# Pseudomonas aeruginosa PA1759, Probable transcriptional regulator

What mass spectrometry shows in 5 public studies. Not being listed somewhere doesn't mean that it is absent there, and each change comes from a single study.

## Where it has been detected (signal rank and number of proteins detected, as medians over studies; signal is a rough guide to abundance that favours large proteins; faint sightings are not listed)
- cultured cells (Pseudomonas aeruginosa with Pseudomonas phage WCHPA-P1); #1800 of 3400 (1 study)
- cultured cells; #2400 of 3900 (3 studies, 2200 to 2600)

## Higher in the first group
- oxaborole-resistant mutant 5 vs wild type — Pseudomonas aeruginosa cultured in LB medium to early stationary phase — 1.6-fold (n=4)
- oxaborole-resistant mutant 7 vs wild type — Pseudomonas aeruginosa cultured in LB medium to early stationary phase — 1.7-fold (n=4)
- oxaborole-resistant mutant 11 vs wild type — Pseudomonas aeruginosa cultured in LB medium to early stationary phase — 2-fold (n=4)